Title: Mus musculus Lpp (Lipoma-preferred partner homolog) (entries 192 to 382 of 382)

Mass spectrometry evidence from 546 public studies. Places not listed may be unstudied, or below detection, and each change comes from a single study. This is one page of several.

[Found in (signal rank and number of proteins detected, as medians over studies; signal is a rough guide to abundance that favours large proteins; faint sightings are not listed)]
- MH22a cells: rank 3100 of 6300 (1 study)
- BV-2 cells: rank 3600 of 8100 (1 study)
- CD8+ T cells: rank 3300 of 6900 (10 studies, middle half 2200 to 3600)
- Th17 cells: rank 3200 of 6000 (1 study)
- cortico-hippocampal neurons: rank 2500 of 3800 (1 study)
- neural progenitor cells: rank 2700 of 4300 (2 studies, 1200 to 4200)
- cytotoxic T cells: rank 3300 of 6600 (5 studies, 2300 to 3500)
- peritoneal exudate cells: rank 2900 of 4700 (1 study)
- activated B cells: rank 3800 of 7800 (2 studies, 3300 to 4200)
- B16 cells: rank 3200 of 5600 (1 study)
- embryonic stem cells: rank 3400 of 6400 (7 studies, 2800 to 4400)
- CD4+ T cells: rank 3600 of 6700 (4 studies, 2900 to 4100)
- midbrain: rank 3100 of 5100 (1 study)
- cardiomyocytes: rank 3400 of 5800 (2 studies, 2900 to 3800)
- neural stem cells: rank 3400 of 6000 (2 studies, 2000 to 4900)
- hypothalamus: rank 3700 of 7100 (3 studies, 3600 to 4400)
- spinal cord stem cell cultures: rank 3900 of 7700 (1 study)
- bone marrow: rank 3900 of 7600 (2 studies, 3500 to 4200)
- hippocampus: rank 3800 of 7000 (6 studies, 2800 to 4700)
- AML cells: rank 3500 of 5600 (1 study)
- NSC-34 cells: rank 3700 of 6300 (1 study)
- Ba/F3 cells: rank 3400 of 5300 (2 studies, 3000 to 3900)
- embryo: rank 3600 of 5700 (1 study)
- spermatocytes: rank 4000 of 7000 (1 study)
- prefrontal cortex: rank 3900 of 6400 (1 study)
- N9 microglia: rank 3900 of 6300 (1 study)
- retina: rank 4300 of 7300 (3 studies, 2500 to 4900)
- T cells: rank 4300 of 7400 (1 study)
- brain: rank 4200 of 7100 (14 studies, middle half 3600 to 4500)
- cerebral cortex: rank 4800 of 7700 (2 studies, 4100 to 5600)
- splenic red pulp macrophages: rank 4400 of 6400 (1 study)
- IMG microglial cells: rank 5100 of 8100 (1 study)
- B cells: rank 4700 of 6800 (2 studies, 4100 to 5200)
- mammary xenograft tumor (Homo sapiens with Mus musculus): rank 5200 of 8100 (1 study)
- thalamus: rank 5400 of 8800 (1 study)
- striatum: rank 5300 of 7800 (3 studies, 3200 to 5900)

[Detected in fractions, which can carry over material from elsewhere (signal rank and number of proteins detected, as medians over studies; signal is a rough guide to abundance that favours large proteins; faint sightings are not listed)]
- lung, nuclear extract: rank 290 of 7400 (1 study)
- embryonic fibroblasts, membranes: rank 250 of 3700 (1 study)
- embryonic fibroblasts, cytoplasm: rank 190 of 2000 (1 study)
- urinary bladder, integral membranes: rank 200 of 1800 (1 study)
- primary myoblasts, cytoplasm: rank 300 of 3800 (1 study)
- kidney, nuclear extract: rank 410 of 7200 (1 study)
- iKras PDAC cells, RNA-bound proteins (OOPS interface): rank 260 of 2200 (1 study)
- iKras PDAC cells, OOPS organic phase: rank 290 of 2600 (1 study)
- liver, extracellular matrix: rank 350 of 2800 (1 study)
- Engelbreth-Holm-Swarm sarcoma, extracellular matrix: rank 350 of 1600 (1 study)
- liver, nuclear extract: rank 820 of 6500 (1 study)
- astrocytes, culture medium: rank 600 of 3400 (1 study)
- hepatic stellate cells, cytosol: rank 600 of 3100 (1 study)
- epiblast stem cells, chromatin: rank 690 of 4000 (1 study)
- bone marrow-derived macrophages, phagosomes: rank 540 of 2100 (1 study)
- 9091 pancreatic cancer cells, culture medium: rank 670 of 2700 (1 study)
- lung, soluble fraction: rank 560 of 1900 (1 study)
- brain microvessels, microvascular fragments: rank 1300 of 9100 (1 study)
- C2C12 cells, cytoplasm: rank 1200 of 6900 (1 study)
- heart, membranes: rank 990 of 4900 (1 study)
- GT1-7 cells, mitochondria: rank 860 of 3400 (1 study)
- liver, post-nuclear supernatant: rank 970 of 3800 (1 study)
- small intestinal epithelial cells, cytosol: rank 1500 of 4900 (1 study)
- liver, cytoplasm: rank 1800 of 6600 (1 study)
- bone marrow, cytoplasm: rank 2000 of 8000 (1 study)

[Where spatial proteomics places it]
- actin cytoskeleton: E14TG2a cells
- cytoplasm: liver

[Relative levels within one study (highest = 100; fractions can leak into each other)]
- mesangial cells 100, glomerular endothelial cells 34, podocytes 19
- kidney 100, liver 58, brain 32
- intestinal smooth muscle 100, intestinal crypt (Paneth cell-enriched) 3, intestinal villus 1
- lung 100, spleen 28, thymus 28
- cultured microglia 100, microglia 29, BV-2 cells 22
- kidney 100, liver 73, brain 44
- large intestine 100, stomach 74, kidney 48, small intestine 35, down to brain 3
- paw skin 100, sciatic nerve 83, dorsal root ganglion 32, dorsal spinal cord 10
- fractions of 4T1 cells: small extracellular vesicles 100, blebbisomes 48, large extracellular vesicles 33, motile vesicles 24, down to 2800 g pellet 17

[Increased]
- secreted proteins in concentrated culture supernatant of mouse 9091 pancreatic cancer cells; trametinib plus nintedanib (3 days) vs untreated: 1.6× (n=3)
- secreted proteins in concentrated culture supernatant of mouse 9091 pancreatic cancer cells; trametinib plus nintedanib (7 days) vs untreated: 2× (n=3)
- primary B cells from mouse lymph nodes, activated in culture; LPS + IL-4 stimulation vs naive: 2.7× (n=3)
- primary B cells from mouse lymph nodes; activated vs naive: 2.2× (n=3)
- CD19+ B cells sorted from lymph nodes of adult C57BL/6 mice; LPS and IL-4 (24 h) vs naive: 2.3× (n=3)
- splenic CD23+ B cells from mice, purified and stimulated in vitro; TLR9 ligand added vs none, in wild-type B cells stimulated with anti-IgM and anti-CD40: 1.9× (n=4)
- splenic CD23+ B cells from mice, purified and stimulated in vitro; TLR9 ligand added vs none, in Rock1 knockout B cells stimulated with anti-IgM and anti-CD40: 2× (n=4)
- B cells purified from lymph nodes of adult C57BL/6 mice; anti-CD40 + IL-4 (40 h) vs naive: 4.2× (n=3)
- B cells purified from lymph nodes of adult C57BL/6 mice; anti-IgM + anti-CD40 + IL-4 (40 h) vs naive: 1.8× (n=3)
- B cells purified from lymph nodes of adult C57BL/6 mice; anti-IgM + IL-4 (40 h) vs naive: 2.2× (n=3)
- membrane fraction of bone marrow cells from INR leukemic mice co-cultured with bone marrow endothelial cells; Compound 27 Elovl1 inhibitor (7 days) vs vehicle: 2.3× (n=3)
- C2C12 mouse myotubes; sorafenib vs DMSO: 1.8× (n=3)
- mouse CD8 T cells activated and expanded in culture for 8 days; Dot1l knockout vs wild type: 1.6× (n=4)
- mouse CD8 T cells activated and expanded in culture for 8 days; SGC-0946 vs DMSO: 1.7× (n=4)
- corpus callosum of mice; lysolecithin lesion at 14 dpi vs no injection: 1.8× (n=5)
- immortalized mouse embryonic fibroblasts; Clpp knockout vs control, both with non-targeting siRNA: 1.5× (n=3)
- mouse embryonic stem cells (E14TG2a) differentiated towards epiblast-like cells; 48 h of epiblast-like cell induction vs untreated: 2× (n=4)
- mouse embryonic stem cells (E14TG2a) differentiated towards epiblast-like cells; 72 h of epiblast-like cell induction vs untreated: 2.2× (n=4)
- mouse E14Tg2a embryonic stem cells; serum/LIF steady state vs 2iL ground state: 2.3× (n=3)
- mouse E14Tg2a embryonic stem cells; 2iL to serum/LIF for 7 days vs 2iL: 2.1× (n=3)
- mouse EPP2 pancreatic cancer cells with doxycycline-induced Cas9; Ctu1 knockout vs control, both with 50 nM rapamycin: 1.8× (n=5)
- mouse EPP2 pancreatic cancer cells with doxycycline-induced Cas9; Elp3 knockout vs control, both with 50 nM rapamycin: 1.6× (n=5)
- mouse EPP2 pancreatic cancer cells with doxycycline-induced Cas9; 50 nM rapamycin (40 h) vs DMSO in Ctu1 knockout cells: 1.8× (n=5)
- mouse EPP2 pancreatic cancer cells with doxycycline-induced Cas9; 50 nM rapamycin (40 h) vs DMSO in Elp3 knockout cells: 1.6× (n=5)
- heart tissue of mice; Barth syndrome model vs wild type, both given solvent: quantified only in Barth model (n=3)
- immortalized adult-derived mouse microglial (IMG) cells; LPS (24 h) vs untreated, in wild type cells: 2× (n=3)
- immortalized adult-derived mouse microglial (IMG) cells; LPS (24 h) vs untreated, in Kdm5b knockout cells: 1.7× (n=3)
- immortalized bone-marrow-derived macrophages from mice; Pam3CSK4 (100 ng/mL, 6 h) vs untreated: 2× (n=3)
- immortalized bone-marrow-derived macrophages from mice; extracellular Kdo2-lipid A (1 ng/mL, 24 h) vs untreated: 3× (n=3)
- immortalized bone-marrow-derived macrophages from mice; transfected Kdo2-lipid A (1 ng/mL, 24 h) vs untreated: 2.3× (n=3)
- immortalized bone-marrow-derived macrophages from mice; Pam3CSK4 priming then transfected Kdo2-lipid A vs untreated: 2.2× (n=3)
- inguinal white adipose tissue of adult male C57BL/6J mice; high-fat diet-induced obesity vs chow-fed control: 2.1× (n=5)
- kidney of adult mice; unilateral ureteral obstruction vs sham operation: 2.5× (n=5)
- Slc33a1 knockout KPK mouse lung cancer cells; Slc33a1 knockout with empty vector vs Slc33a1 cDNA add-back: 1.7× (n=3)
- left ventricle of adult mice; high-fat diet, L-NAME and chronic hypoxia vs standard chow diet: 1.5× (n=5)
- mouse MH22a hepatoma cells; tirapazamine-resistant subline (kept in 5 µM tirapazamine) vs parental line: 1.6× (n=3)
- oocyte-like cells (mini-oocytes) induced in culture from mouse embryonic stem cells vs fully grown oocytes collected from ovaries of mice; 4F mini-oocytes (day 21) vs in vivo fully grown oocytes: 9.3× (n=3)
- oocyte-like cells (mini-oocytes) induced in culture from mouse embryonic stem cells vs fully grown oocytes collected from ovaries of mice; 8F mini-oocytes (day 21) vs in vivo fully grown oocytes: 6.8× (n=3)
- mouse NIH/3T3 fibroblasts; cycloheximide vs control: 1.9× (n=4)
- phagosomes isolated from RAW264.7 mouse macrophages; IFN-γ activation vs resting: 1.9× (n=3)
- right ventricle of adult mice; chronic hypoxia vs standard chow diet (normoxia): 1.5× (n=4)
- sorted male germ cells from mouse testis; round spermatids vs late diplotene spermatocytes: quantified only in Round spermatids (n=3)
- spleen of C57BL/6J mice; 4 weeks vs 1 week of age: 1.9× (n=10)
- superior mesenteric artery of 14-week-old mice; smooth muscle-specific LRP1 knockout vs wild type: 1.8× (n=4)

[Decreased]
- aorta arch of adult male Ldlr-/- mice; high-fat diet vs normal chow diet: 1.7× (n=5)
- aorta segments of adult male Apoe-/- mice; angiotensin II infusion vs saline: 2.7× (n=48)
- aorta segments of adult male Ldlr-/- mice; angiotensin II infusion vs saline: 2.3× (n=48)
- aorta of Ldlr-deficient mice; high-fat diet vs regular chow diet, 6 months: 2.1× (n=4)
- primary B cells from mouse lymph nodes; MYCi361 vs untreated, both activated: 2× (n=3)
- B cells purified from lymph nodes of adult C57BL/6 mice; anti-IgM (40 h) vs naive: 5.4× (n=3)
- B cells purified from lymph nodes of adult C57BL/6 mice; anti-IgM + anti-CD40 (40 h) vs naive: 4.5× (n=3)
- carotid artery and aortic vessel segments of ApoE-/- C57BL/6J mice on a high-fat diet after tandem stenosis surgery; unstable plaque vs healthy plaque-free artery: 1.7× (n=8)
- EpCAM+ colonic epithelial cells sorted from distal colon of C57BL/6 mice; wild-type C. rodentium-attached cells (6 dpi) vs uninfected: 1.8× (n=3)
- EpCAM+ colonic epithelial cells sorted from distal colon of C57BL/6 mice; CRM12 C. rodentium-attached cells (6 dpi) vs uninfected: 1.7× (n=3)
- mouse embryonic fibroblasts and early iPSC colonies during reprogramming with Yamanaka factors; CYLD-deficient vs wild-type, day 4 of reprogramming: 2× (n=3)
- mouse embryonic fibroblasts and early iPSC colonies during reprogramming with Yamanaka factors; day 3 vs day 0 of reprogramming, wild-type: 4× (n=3)
- mouse embryonic fibroblasts and early iPSC colonies during reprogramming with Yamanaka factors; day 3 vs day 0 of reprogramming, CYLD-deficient: 1.6× (n=3)
- 46C mouse embryonic stem cells; 2i + LIF medium vs serum + LIF medium: 1.6× (n=2)
- epididymal visceral white adipose tissue of mice; 4 weeks high-fat diet then 4 weeks chow vs 8 weeks regular chow: 2.3× (n=5)
- forepaws of mice; RDEB vs wild type, 3-4 weeks old: 1.9× (n=3)
- mouse embryonic stem cell-derived gastruloids; 48 h vs 0 h: 3.4× (n=3)
- mouse embryonic stem cell-derived gastruloids; 72 h vs 0 h: 2.4× (n=3)
- mouse HL-1 cardiomyocyte cells; hypoxia (10% O2) 48 h vs normoxia: 1.6× (n=3)
- RNA-crosslinked protein interface fraction (OOPS) of mouse iKras pancreatic ductal adenocarcinoma cells; Kras G12D induction (doxycycline 24 h) vs uninduced: 1.7× (n=6)
- immortalized adult-derived mouse microglial (IMG) cells; Kdm5b knockout pool vs wild type, both with LPS for 24 h: 1.6× (n=3)
- immortalized bone-marrow-derived macrophages from mice; extracellular lipid IVa vs extracellular Kdo2-lipid A (1 ng/mL, 24 h): 3.8× (n=3)
- mitochondria isolated from liver of adult C3H/HeJ mice; DEN-induced tumor vs saline-treated liver: 2× (n=8)
- liver of BALB/c nude mice; SEKI melanoma xenograft cachexia vs tumour-free controls, females: 1.4× (n=2)
- liver of BALB/c nude mice; SEKI melanoma xenograft cachexia vs tumour-free controls, males: 1.5× (n=2)
- mouse embryonic fibroblast (MEF) cells; osmotic stress (sucrose 450 mosm/L, 24 h) vs control medium, both mock transfected: 2.4× (n=5)
- mouse embryonic fibroblast (MEF) cells; osmotic stress (sucrose 450 mosm/L, 24 h) vs control medium, both Bpgm knockdown: 2.3× (n=5)
- oocytes isolated from mouse ovaries; postnatal day 5 vs day 2: 1.6× (n=6)
- oocytes isolated from mouse ovaries; postnatal day 15 vs day 10: 2.5× (n=6)
- sorted male germ cells from mouse testis; zygotene vs leptotene spermatocytes: 1.7× (n=3)
- sorted male germ cells from mouse testis; early diplotene vs late pachytene spermatocytes: quantified only in Late pachytene (n=3)
- testes of adult mice; Mov10l1 conditional knockout vs littermate control: 3.6× (n=5)

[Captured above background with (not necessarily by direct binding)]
- streptavidin pull-downs of biotinylated proteins from cortex of adult mice with astrocyte-specific AAV expression; astrocyte TurboID pull-down vs tdTomato control pull-down, both PBS-injected: 2.5× (n=3)
- streptavidin pull-downs of biotinylated proteins from cortex of adult mice with astrocyte-specific AAV expression; astrocyte TurboID pull-down vs tdTomato control pull-down, both LPS-injected: 7.7× (n=3)
- anti-ID4 pull-downs from mouse Comma-Dβ mammary epithelial cells vs anti-IgG pull-downs from mouse Comma-Dβ mammary epithelial cells; ID4 pull-down vs IgG control: 5× (n=6)
- streptavidin pull-downs of biotinylated proteins from cultured mouse embryonic cortical neurons; Myc-BirA*-TRIM67 deltaRING pull-down vs Myc-BirA* alone: 2.5× (n=2)
- anti-GR ChIP pull-downs from mouse embryonic fibroblasts; anti-GR pull-down vs IgG pull-down, in wild-type cells: 2.3× (n=3)
- streptavidin pull-downs of BirA*-fusion proximity labeling in mouse embryonic fibroblasts (MEFs); BirA*-Roquin-1 pull-down vs BirA* alone: 2.4× (n=4)
- streptavidin pull-downs from mouse embryonic stem cells stably expressing BirA* fusion proteins; BirA*-LSD1 pull-down vs BirA*-NLS, retinoic acid for 24 h: 3.6× (n=4)
- streptavidin pull-downs of biotinylated proteins from mouse im-PSC-C2 pancreatic fibroblasts; BirA*-FAK proximity labelling vs BirA* control: 4× (n=3)
- streptavidin pull-downs of biotinylated proteins from mouse im-PSC-C2 pancreatic fibroblasts; BirA*-GIT1 proximity labelling vs BirA* alone: 2.3× (n=3)
- streptavidin pull-downs of biotinylated proteins from mouse im-PSC-C2 pancreatic fibroblasts; BirA*-ILK proximity labelling vs BirA* control: 5.2× (n=3)
- streptavidin pull-downs of biotinylated proteins from mouse im-PSC-C2 pancreatic fibroblasts; BirA*-LPP proximity labelling vs BirA* alone: 5.6× (n=3); this study has 9 more such comparisons
- anti-GR chromatin pull-downs from liver of mice on a high-fat diet vs anti-IgG chromatin pull-downs from liver of mice on a high-fat diet; GR ChIP vs IgG ChIP, high-fat diet: 2.8× (n=3)
- biotin-treated BioID pull-downs from mouse MS1 endothelial cells; p60-AmotL2 BioID vs empty vector BioID, both with biotin: quantified only in p60-AmotL2 (n=3)

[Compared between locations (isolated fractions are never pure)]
- extracellular vesicles from mouse 4T1 breast cancer cells; MoVes vs small EVs: 3.7× lower (n=3)
- Mus musculus; brain capillary fraction vs whole brain lysate: 3.8× higher (n=4)
- Mus musculus; isolated brain endothelial cells vs full brain tissue: 7.1× higher (n=4)
- Mus musculus; distal vs proximal colon epithelium: 2.1× higher (n=4)
- Mus musculus; dorsal spinal cord vs dorsal root ganglia: 3.1× lower (n=6)
- laser-capture microdissected regions of mouse small intestine; crypt region (Paneth cell-enriched) vs smooth muscle: 27× lower (n=3)
- Mus musculus; villi vs crypts, both pair-fed: 2× lower (n=7)
- Mus musculus; kidney vs brain: 3.1× higher (n=2)
- Mus musculus; kidney vs brain: 2.2× higher (n=2)
- Mus musculus nuclear extract; kidney vs liver, ZT4: 2.2× higher (n=3)
- Mus musculus nuclear extract; kidney vs liver, ZT7: 3.1× higher (n=3)
- heart tissue of mice; left atrium vs left ventricle: 1.8× lower (n=3)
- Mus musculus; liver vs kidney: 1.6× lower (n=4)
- Mus musculus; liver vs brain: 1.6× higher (n=2)
- Mus musculus; lung vs kidney: quantified only in lung (n=3)
- Mus musculus nuclear extract; lung vs liver, ZT7: 3× higher (n=3)
- Mus musculus nuclear extract; lung vs liver, ZT10: 2.9× higher (n=3)
- Mus musculus; mesangial cells vs endothelial cells: 2.9× higher (n=5)
- Mus musculus; pDC vs cDC1: 1.8× higher (n=4)
- Mus musculus; epithelial cell-enriched fraction vs whole jejunum tissue: 6.3× lower (n=9)
- Mus musculus T-cell blasts; TIS vs parental cell lysate: quantified only in CD4 TIS (n=3)

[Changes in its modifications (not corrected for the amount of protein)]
- S146 phosphorylation (Q8BFW7): mouse 3T3-L1 adipocytes differentiated in culture; dexamethasone vs untreated, both unstimulated: 2.3× lower (n=4)
- S610 phosphorylation (Q8BFW7): embryonic hearts of E13.5 mice; Dp1Tyb (three Dyrk1a copies) vs Dp1Tyb with Dyrk1a reduced to two copies: 1.4× higher (n=5)
- Y245 phosphotyrosine (Q8BFW7): mouse NMuMG mammary epithelial cells stably expressing the indicated construct; Fgfr2 lacking exon 18 vs full-length Fgfr2: 2.6× lower (n=3)
- Y298 phosphotyrosine (Q8BFW7): mouse NMuMG mammary epithelial cells stably expressing the indicated construct; Fgfr2 lacking exon 18 vs full-length Fgfr2: 1.6× lower (n=3)
- Y302 phosphotyrosine (Q8BFW7): mouse NMuMG mammary epithelial cells stably expressing the indicated construct; Fgfr2 lacking exon 18 vs full-length Fgfr2: 2× lower (n=3)
- Y318 phosphotyrosine (Q8BFW7): mouse NMuMG mammary epithelial cells stably expressing the indicated construct; Fgfr2 lacking exon 18 vs full-length Fgfr2: 3.3× lower (n=3)
- Y333 phosphotyrosine (Q8BFW7): mouse NMuMG mammary epithelial cells stably expressing the indicated construct; Fgfr2 lacking exon 18 vs full-length Fgfr2: 3.6× lower (n=3)
- Y356 phosphotyrosine (Q8BFW7): mouse NMuMG mammary epithelial cells stably expressing the indicated construct; Fgfr2 lacking exon 18 vs full-length Fgfr2: quantified only in Fgfr2-dE18 (n=3)
- Y45 phosphotyrosine (Q8BFW7): mouse NMuMG mammary epithelial cells stably expressing the indicated construct; Fgfr2 lacking exon 18 vs full-length Fgfr2: 3.2× lower (n=3)